**Proteome of human T-5H-FC#1 myxoid liposarcoma model cells carrying a non-targeting control shRNA (1 to 300 of 6001)**

T-5H-FC#1 cells come from an experimental myxoid liposarcoma model. Human mesenchymal stem cells were transformed with several oncogenic hits, including the FUS-CHOP fusion that defines this tumour type, then passaged as tumours in mice to gain aggressiveness. These cells carry a lentiviral non-targeting shRNA and were grown as adherent monolayers. They serve as the control for a GPX1 knockdown.

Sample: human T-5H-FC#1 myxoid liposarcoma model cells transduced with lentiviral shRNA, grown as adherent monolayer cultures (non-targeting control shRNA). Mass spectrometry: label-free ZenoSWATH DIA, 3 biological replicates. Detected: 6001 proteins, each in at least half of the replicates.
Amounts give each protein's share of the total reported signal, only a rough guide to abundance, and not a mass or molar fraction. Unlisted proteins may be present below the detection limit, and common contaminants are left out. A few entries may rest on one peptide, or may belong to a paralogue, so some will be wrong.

GAPDH (Glyceraldehyde-3-phosphate dehydrogenase): 1.4%; HSPA8 (Heat shock cognate 71 kDa protein): 1.3%; ENO1 (Alpha-enolase): 1.3%; LDHA (L-lactate dehydrogenase A chain): 1%; PKM (Pyruvate kinase PKM): 0.89%; NPM1 (Nucleophosmin): 0.79%; HSPE1 (10 kDa heat shock protein, mitochondrial): 0.72%; PFN1 (Profilin-1): 0.7%; PPIA (Peptidyl-prolyl cis-trans isomerase A): 0.69%; LDHB (L-lactate dehydrogenase B chain): 0.65%; HSP90AB1 (Heat shock protein HSP 90-beta): 0.63%; CFL1 (Cofilin-1): 0.63%; LGALS1 (Galectin-1): 0.63%; HSPA5 (Endoplasmic reticulum chaperone BiP): 0.62%; S100A6 (Protein S100-A6): 0.57%; TMSB10 (Thymosin beta-10): 0.54%; ALDOA (Fructose-bisphosphate aldolase A): 0.48%; TMSB4X (Thymosin beta-4): 0.47%; TPI1 (Triosephosphate isomerase): 0.47%; ANXA2 (Annexin A2): 0.47%; EEF2 (Elongation factor 2): 0.45%; HSP90AA1 (Heat shock protein HSP 90-alpha): 0.45%; ANXA5 (Annexin A5): 0.44%; PGK1 (Phosphoglycerate kinase 1): 0.4%; PPIB (Peptidyl-prolyl cis-trans isomerase B): 0.4%; CALR (Calreticulin): 0.39%; EIF5A (Eukaryotic translation initiation factor 5A-1): 0.39%.
VIM (Vimentin): 0.39%; MSN (Moesin): 0.39%; RAN (GTP-binding nuclear protein Ran): 0.39%; PTMA (Prothymosin alpha): 0.38%; HSPD1 (60 kDa heat shock protein, mitochondrial): 0.38%; PRDX1 (Peroxiredoxin-1): 0.37%; YWHAZ (14-3-3 protein zeta/delta): 0.37%; ACTG1 (Actin, cytoplasmic 2): 0.35%; S100A11 (Protein S100-A11): 0.33%; FKBP1A (Peptidyl-prolyl cis-trans isomerase FKBP1A): 0.33%; RPSA (Small ribosomal subunit protein uS2): 0.33%; AHNAK (Neuroblast differentiation-associated protein AHNAK): 0.33%; RPS25 (Small ribosomal subunit protein eS25): 0.33%; TXN (Thioredoxin): 0.33%; SFN (14-3-3 protein sigma): 0.32%; NCL (Nucleolin): 0.32%; TAGLN2 (Transgelin-2): 0.32%; H1-5 (Histone H1.5): 0.32%; RPL35 (Large ribosomal subunit protein uL29): 0.31%; RPL10A (Large ribosomal subunit protein uL1): 0.29%; TUBB (Tubulin beta chain): 0.28%; YWHAE (14-3-3 protein epsilon): 0.27%; MIF (Macrophage migration inhibitory factor): 0.27%; RPL12 (Large ribosomal subunit protein uL11): 0.27%; RPL27A (Large ribosomal subunit protein uL15): 0.26%; TPM4 (Tropomyosin alpha-4 chain): 0.25%; RPS13 (Small ribosomal subunit protein uS15): 0.25%.
RPLP2 (Large ribosomal subunit protein P2): 0.25%; HSPB1 (Heat shock protein beta-1): 0.25%; MYL6 (Myosin light polypeptide 6): 0.25%; RPS3A (Small ribosomal subunit protein eS1): 0.24%; HSPA9 (Stress-70 protein, mitochondrial): 0.24%; PRDX6 (Peroxiredoxin-6): 0.24%; PTGES3 (Prostaglandin E synthase 3): 0.23%; RPS18 (Small ribosomal subunit protein uS13): 0.23%; EEF1B2 (Elongation factor 1-beta): 0.23%; RPS3 (Small ribosomal subunit protein uS3): 0.22%; PARK7 (Parkinson disease protein 7): 0.22%; RPS9 (Small ribosomal subunit protein uS4): 0.22%; HNRNPD (Heterogeneous nuclear ribonucleoprotein D0): 0.22%; RPL6 (Large ribosomal subunit protein eL6): 0.21%; RPS19 (Small ribosomal subunit protein eS19): 0.21%; HSP90B1 (Endoplasmin): 0.21%; RPS21 (Small ribosomal subunit protein eS21): 0.21%; RPL7A (Large ribosomal subunit protein eL8): 0.2%; RACK1 (Small ribosomal subunit protein RACK1): 0.2%; PSAP (Prosaposin): 0.2%; GSTO1 (Glutathione S-transferase omega-1): 0.2%; RPS28 (Small ribosomal subunit protein eS28): 0.2%; PGD (6-phosphogluconate dehydrogenase, decarboxylating): 0.2%; RPL35A (Large ribosomal subunit protein eL33): 0.19%; AHCY (Adenosylhomocysteinase): 0.19%; HNRNPA2B1 (Heterogeneous nuclear ribonucleoproteins A2/B1): 0.19%; CLIC1 (Chloride intracellular channel protein 1): 0.19%.
RPL23A (Large ribosomal subunit protein uL23): 0.19%; TPM3 (Tropomyosin alpha-3 chain): 0.19%; RPS20 (Small ribosomal subunit protein uS10): 0.18%; RPS15A (Small ribosomal subunit protein uS8): 0.18%; TKTL2 (Transketolase-like protein 2): 0.18%; PGAM1 (Phosphoglycerate mutase 1): 0.18%; P4HB (Protein disulfide-isomerase): 0.17%; RPL38 (Large ribosomal subunit protein eL38): 0.17%; PRKCSH (Glucosidase 2 subunit beta): 0.17%; YWHAB (14-3-3 protein beta/alpha): 0.17%; GSTP1 (Glutathione S-transferase P): 0.17%; COTL1 (Coactosin-like protein): 0.17%; HNRNPK (Heterogeneous nuclear ribonucleoprotein K): 0.17%; STIP1 (Stress-induced-phosphoprotein 1): 0.17%; KATNAL2 (Katanin p60 ATPase-containing subunit A-like 2): 0.17%; RPS11 (Small ribosomal subunit protein uS17): 0.16%; RPLP1 (Large ribosomal subunit protein P1): 0.16%; MYH9 (Myosin-9): 0.16%; RPL34 (Large ribosomal subunit protein eL34): 0.16%; PDIA3 (Protein disulfide-isomerase A3): 0.16%; RPS8 (Small ribosomal subunit protein eS8): 0.16%; SERPINH1 (Serpin H1): 0.16%; HNRNPU (Heterogeneous nuclear ribonucleoprotein U): 0.16%; RPS4X (Small ribosomal subunit protein eS4, X isoform): 0.16%; RPL3 (Large ribosomal subunit protein uL3): 0.16%; VCP (Transitional endoplasmic reticulum ATPase): 0.16%; RPS2 (Small ribosomal subunit protein uS5): 0.16%.
RPL7 (Large ribosomal subunit protein uL30): 0.16%; TBCA (Tubulin-specific chaperone A): 0.16%; RPLP0 (Large ribosomal subunit protein uL10): 0.15%; RPL4 (Large ribosomal subunit protein uL4): 0.15%; RPS6 (Small ribosomal subunit protein eS6): 0.15%; RPL19 (Large ribosomal subunit protein eL19): 0.15%; CALU (Calumenin): 0.15%; TKT (Transketolase): 0.15%; RPS14 (Small ribosomal subunit protein uS11): 0.15%; CCT8 (T-complex protein 1 subunit theta): 0.15%; RPL22 (Large ribosomal subunit protein eL22): 0.15%; RPL18 (Large ribosomal subunit protein eL18): 0.15%; EEF1G (Elongation factor 1-gamma): 0.15%; RPL5 (Large ribosomal subunit protein uL18): 0.15%; RPL8 (Large ribosomal subunit protein uL2): 0.15%; FAU (Ubiquitin-like FUBI-ribosomal protein eS30 fusion protein): 0.15%; RPL31 (Large ribosomal subunit protein eL31): 0.14%; RPS16 (Small ribosomal subunit protein uS9): 0.14%; PA2G4 (Proliferation-associated protein 2G4): 0.14%; RPL13 (Large ribosomal subunit protein eL13): 0.14%; TAGLN (Transgelin): 0.14%; CCT2 (T-complex protein 1 subunit beta): 0.14%; RPS12 (Small ribosomal subunit protein eS12): 0.14%; SRSF3 (Serine/arginine-rich splicing factor 3): 0.14%; PRDX2 (Peroxiredoxin-2): 0.14%; TALDO1 (Transaldolase): 0.14%; RPL30 (Large ribosomal subunit protein eL30): 0.14%.
MDH2 (Malate dehydrogenase, mitochondrial): 0.14%; PCNA (Proliferating cell nuclear antigen): 0.13%; RPL15 (Large ribosomal subunit protein eL15): 0.13%; IMPDH2 (Inosine-5'-monophosphate dehydrogenase 2): 0.13%; RPL14 (Large ribosomal subunit protein eL14): 0.13%; ATP5F1A (ATP synthase F(1) complex subunit alpha, mitochondrial): 0.13%; GLO1 (Lactoylglutathione lyase): 0.13%; TUBB4B (Tubulin beta-4B chain): 0.13%; CTSB (Cathepsin B): 0.13%; RAB7A (Ras-related protein Rab-7a): 0.13%; PSMA4 (Proteasome subunit alpha type-4): 0.13%; HINT1 (Adenosine 5'-monophosphoramidase HINT1): 0.13%; RPL10 (Large ribosomal subunit protein uL16): 0.13%; LAMP1 (Lysosome-associated membrane glycoprotein 1): 0.13%; YWHAG (14-3-3 protein gamma): 0.12%; CYB5R4 (Cytochrome b5 reductase 4): 0.12%; RPL36 (Large ribosomal subunit protein eL36): 0.12%; CCT4 (T-complex protein 1 subunit delta): 0.12%; ANXA1 (Annexin A1): 0.12%; ATP5F1B (ATP synthase F(1) complex subunit beta, mitochondrial): 0.12%; CCT5 (T-complex protein 1 subunit epsilon): 0.12%; CSRP1 (Cysteine and glycine-rich protein 1): 0.12%; ARHGDIA (Rho GDP-dissociation inhibitor 1): 0.12%; CCT3 (T-complex protein 1 subunit gamma): 0.12%; PSMA1 (Proteasome subunit alpha type-1): 0.12%; EIF6 (Eukaryotic translation initiation factor 6): 0.12%; RTN4 (Reticulon-4): 0.12%.
LMNA (Prelamin-A/C): 0.12%; ARPC4 (Actin-related protein 2/3 complex subunit 4): 0.12%; RPL27 (Large ribosomal subunit protein eL27): 0.11%; RPS5 (Small ribosomal subunit protein uS7): 0.11%; RPL9 (Large ribosomal subunit protein uL6): 0.11%; CYCS (Cytochrome c): 0.11%; RPL29 (Large ribosomal subunit protein eL29): 0.11%; EZR (Ezrin): 0.11%; RPL28 (Large ribosomal subunit protein eL28): 0.11%; PAICS (Bifunctional phosphoribosylaminoimidazole carboxylase/phosphoribosylaminoimidazole succinocarboxamide synthetase): 0.11%; H1-4 (Histone H1.4): 0.11%; BTF3 (Transcription factor BTF3): 0.11%; RPL23 (Large ribosomal subunit protein uL14): 0.11%; COX5A (Cytochrome c oxidase subunit 5A, mitochondrial): 0.11%; RPL24 (Large ribosomal subunit protein eL24): 0.11%; BANF1 (Barrier-to-autointegration factor): 0.11%; RPS7 (Small ribosomal subunit protein eS7): 0.11%; MDH1 (Malate dehydrogenase, cytoplasmic): 0.11%; PCBP1 (Poly(rC)-binding protein 1): 0.11%; PTMS (Parathymosin): 0.11%; FLNA (Filamin-A): 0.11%; ALDH1A3 (Retinaldehyde dehydrogenase 3): 0.1%; RPL11 (Large ribosomal subunit protein uL5): 0.1%; WDR1 (WD repeat-containing protein 1): 0.1%; ANXA6 (Annexin A6): 0.1%; YBX1 (Y-box-binding protein 1): 0.1%; RPL17 (Large ribosomal subunit protein uL22): 0.1%.
EIF4B (Eukaryotic translation initiation factor 4B): 0.1%; CCT7 (T-complex protein 1 subunit eta): 0.1%; ACTR2 (Actin-related protein 2): 0.099%; PSMA7 (Proteasome subunit alpha type-7): 0.099%; PRDX5 (Peroxiredoxin-5, mitochondrial): 0.098%; H4C1 (Histone H4): 0.097%; CKAP4 (Cytoskeleton-associated protein 4): 0.097%; NUDC (Nuclear migration protein nudC): 0.097%; TCP1 (T-complex protein 1 subunit alpha): 0.097%; GPI (Glucose-6-phosphate isomerase): 0.096%; GTF2I (General transcription factor II-I): 0.095%; SHMT2 (Serine hydroxymethyltransferase, mitochondrial): 0.095%; HDGF (Hepatoma-derived growth factor): 0.095%; SH3BGRL3 (SH3 domain-binding glutamic acid-rich-like protein 3): 0.095%; CBR1 (Carbonyl reductase [NADPH] 1): 0.094%; PSMA3 (Proteasome subunit alpha type-3): 0.092%; LASP1 (LIM and SH3 domain protein 1): 0.092%; COX5B (Cytochrome c oxidase subunit 5B, mitochondrial): 0.091%; RPL32 (Large ribosomal subunit protein eL32): 0.09%; CCT6A (T-complex protein 1 subunit zeta): 0.09%; TPT1 (Translationally-controlled tumor protein): 0.09%; ANP32B (Acidic leucine-rich nuclear phosphoprotein 32 family member B): 0.09%; CANX (Calnexin): 0.089%; CAPZB (F-actin-capping protein subunit beta): 0.089%; RPL21 (Large ribosomal subunit protein eL21): 0.089%; SUB1 (Activated RNA polymerase II transcriptional coactivator p15): 0.088%; FABP5 (Fatty acid-binding protein 5): 0.088%.
FUS (RNA-binding protein FUS): 0.088%; CLTA (Clathrin light chain A): 0.088%; SLC25A3 (Solute carrier family 25 member 3): 0.087%; EEF1D (Elongation factor 1-delta): 0.087%; SERBP1 (SERPINE1 mRNA-binding protein 1): 0.087%; LRRC59 (Leucine-rich repeat-containing protein 59): 0.087%; MAPRE1 (Microtubule-associated protein RP/EB family member 1): 0.085%; EIF4A1 (Eukaryotic initiation factor 4A-I): 0.085%; ITGB1 (Integrin beta-1): 0.084%; HRAS (GTPase HRas): 0.083%; COPS5 (COP9 signalosome complex subunit 5): 0.083%; REXO2 (Oligoribonuclease, mitochondrial): 0.082%; PSMB6 (Proteasome subunit beta type-6): 0.082%; CAPRIN1 (Caprin-1): 0.081%; ANP32A (Acidic leucine-rich nuclear phosphoprotein 32 family member A): 0.08%; NACA: 0.08%; RPN1 (Dolichyl-diphosphooligosaccharide--protein glycosyltransferase subunit 1): 0.08%; PLOD2 (Procollagen-lysine,2-oxoglutarate 5-dioxygenase 2): 0.079%; DSTN (Destrin): 0.079%; RPL18A (Large ribosomal subunit protein eL20): 0.078%; HSPH1 (Heat shock protein 105 kDa): 0.078%; ARPC2 (Actin-related protein 2/3 complex subunit 2): 0.078%; PEBP1 (Phosphatidylethanolamine-binding protein 1): 0.077%; PSMA6 (Proteasome subunit alpha type-6): 0.076%; SEPTIN2 (Septin-2): 0.075%; HNRNPAB (Heterogeneous nuclear ribonucleoprotein A/B): 0.075%; BSG (Basigin): 0.075%.
CACYBP (Calcyclin-binding protein): 0.075%; KHSRP (Far upstream element-binding protein 2): 0.074%; HMGA1 (High mobility group protein HMG-I/HMG-Y): 0.074%; CSTB (Cystatin-B): 0.074%; ARPC5 (Actin-related protein 2/3 complex subunit 5): 0.074%; SOD1 (Superoxide dismutase [Cu-Zn]): 0.074%; TPM1 (Tropomyosin alpha-1 chain): 0.074%; FKBP4 (Peptidyl-prolyl cis-trans isomerase FKBP4): 0.074%; FGF2 (Fibroblast growth factor 2): 0.074%; MARCKS (Myristoylated alanine-rich C-kinase substrate): 0.074%; CDV3 (Protein CDV3 homolog): 0.074%; MAT2A (S-adenosylmethionine synthase isoform type-2): 0.073%; ACTBL2 (Beta-actin-like protein 2): 0.073%; HSP90AB2P (Putative heat shock protein HSP 90-beta 2): 0.072%; RCN3 (Reticulocalbin-3): 0.072%; ARF4 (ADP-ribosylation factor 4): 0.072%; PSMA2 (Proteasome subunit alpha type-2): 0.072%; SNRPD2 (Small nuclear ribonucleoprotein Sm D2): 0.072%; CAP1 (Adenylyl cyclase-associated protein 1): 0.072%; PLEC (Plectin): 0.071%; RPS17 (Small ribosomal subunit protein eS17): 0.071%; UBE2V1 (Ubiquitin-conjugating enzyme E2 variant 1): 0.071%; TPD52L2 (Tumor protein D54): 0.071%; PSMB1 (Proteasome subunit beta type-1): 0.071%; XRCC5 (X-ray repair cross-complementing protein 5): 0.07%; MAP4 (Microtubule-associated protein 4): 0.07%; VAT1 (Synaptic vesicle membrane protein VAT-1 homolog): 0.07%.
RCN1 (Reticulocalbin-1): 0.07%; VCL (Vinculin): 0.07%; GANAB (Neutral alpha-glucosidase AB): 0.069%; G3BP1 (Ras GTPase-activating protein-binding protein 1): 0.069%; ARPC3 (Actin-related protein 2/3 complex subunit 3): 0.069%; NUTF2 (Nuclear transport factor 2): 0.069%; EIF4H (Eukaryotic translation initiation factor 4H): 0.069%; RPS10 (Small ribosomal subunit protein eS10): 0.069%; HMGB1 (High mobility group protein B1): 0.068%; ELOB (Elongin-B): 0.068%; PSMB4 (Proteasome subunit beta type-4): 0.068%; CSE1L (Exportin-2): 0.068%; TXNDC17 (Thioredoxin domain-containing protein 17): 0.068%; PRDX3 (Thioredoxin-dependent peroxide reductase, mitochondrial): 0.068%; VDAC1 (Non-selective voltage-gated ion channel VDAC1): 0.067%; APC2 (Adenomatous polyposis coli protein 2): 0.067%; SRP9 (Signal recognition particle 9 kDa protein): 0.066%; SFPQ (Splicing factor, proline- and glutamine-rich): 0.066%; ACAT2 (Acetyl-CoA acetyltransferase, cytosolic): 0.065%; STMN1 (Stathmin): 0.065%; UFM1 (Ubiquitin-fold modifier 1): 0.065%; HNRNPH1 (Heterogeneous nuclear ribonucleoprotein H): 0.064%; DPYSL2 (Dihydropyrimidinase-related protein 2): 0.064%; TUBB6 (Tubulin beta-6 chain): 0.064%; SLC25A5 (ADP/ATP translocase 2): 0.064%; RUVBL1 (RuvB-like 1): 0.063%; CTTN (Src substrate cortactin): 0.063%.
PHGDH (D-3-phosphoglycerate dehydrogenase): 0.063%; PPP2R1B (Serine/threonine-protein phosphatase 2A 65 kDa regulatory subunit A beta isoform): 0.063%; PCBP2 (Poly(rC)-binding protein 2): 0.063%.

The most abundant proteins are the usual ones of a cultured cell: glycolytic enzymes (GAPDH, ENO1, LDHA, PKM), chaperones, actin-binding proteins and ribosomal proteins. The mesenchymal marker vimentin and galectin-1 are prominent.